Oryza sativa Os06g0506600 – Os06g0506600 protein

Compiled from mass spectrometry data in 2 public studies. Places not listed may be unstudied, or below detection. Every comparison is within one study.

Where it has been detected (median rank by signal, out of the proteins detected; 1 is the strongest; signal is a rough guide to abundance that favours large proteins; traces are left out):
• leaf | rank 3700 of 7800 (1 study)
• seedling | rank 2900 of 4200 (1 study)

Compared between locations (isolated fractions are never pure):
• seed vs leaf, in Oryza sativa: 11x higher (n=3)